Title: Polar metabolites in kidney of sedentary adult male F344 rats (ion-pair LC-MS, negative mode)

This sample set comes from six-month-old male Fischer 344 rats kept as sedentary controls alongside an eight-week progressive treadmill training programme. On training days the controls stood on a treadmill set to zero speed. Their kidneys were collected, powdered and profiled by untargeted ion-pair reversed-phase LC-MS in negative ion mode, which captures anionic metabolites such as nucleotides, sugar phosphates and carboxylic acids.

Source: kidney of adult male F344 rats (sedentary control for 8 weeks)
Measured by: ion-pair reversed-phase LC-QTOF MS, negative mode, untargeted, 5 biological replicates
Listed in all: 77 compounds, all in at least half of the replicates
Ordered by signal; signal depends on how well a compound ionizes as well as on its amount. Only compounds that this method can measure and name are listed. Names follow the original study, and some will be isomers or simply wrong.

1. AMP
2. UDP-N-acetylglucosamine
3. NAD+
4. UDP-glucose
5. ADP
6. Glutathione disulfide
7. Taurine
8. UDP-glucuronic acid
9. Glycerol 3-phosphate
10. UMP
11. ATP
12. Xanthine
13. Hexose phosphate
14. FAD
15. Inosine
16. NADH
17. Glutamic acid
18. NADP+
19. Hypoxanthine
20. Acetyl-CoA
21. Leucine or Isoleucine
22. IMP
23. Lactic acid
24. Sedoheptulose 7-phosphate
25. Leucine
26. GDP
27. Fructose 6-phosphate
28. Pentose phosphate
29. N-Acetylglucosamine 1-phosphate
30. Pyruvic acid
31. GMP
32. Tyrosine
33. Hexose
34. Glutathione
35. Tryptophan
36. UDP
37. Glutamine
38. Citric acid or Isocitric acid
39. CMP
40. Glucose
41. Pantothenic acid
42. GTP
43. Adenosine
44. UTP
45. Phenylalanine
46. Methionine
47. Fumaric acid
48. Gluconic acid
49. Valine
50. Isoleucine
51. Aspartic acid
52. Succinic acid
53. Fructose 1,6-bisphosphate
54. Threonine
55. Histidine
56. Ribose 5-phosphate
57. 2-Phosphoglyceric acid or 3-Phosphoglyceric acid
58. Alanine
59. Malic acid
60. 6-Phosphogluconic acid
61. Creatine
62. NADPH
63. Asparagine
64. Proline
65. Phosphoenolpyruvic acid
66. Erythrose 4-phosphate
67. Phosphocreatine
68. Citrulline
69. Phosphoserine
70. Arginine
71. Ornithine
72. Dihydroxyacetone phosphate
73. Creatinine
74. 2-Oxoglutaric acid
75. Acetylphosphate
76. Homocysteic acid
77. Phenylpyruvic acid

The strongest signals come from adenine and uridine nucleotides, nucleotide sugars used for glycosylation and glucuronidation (UDP-N-acetylglucosamine, UDP-glucose, UDP-glucuronic acid), NAD+ and taurine. Oxidized glutathione far outranks the reduced form, and AMP outranks ATP. Both are typical of post-mortem and extraction changes rather than of the living tissue, and ionization efficiency also shapes the ranking.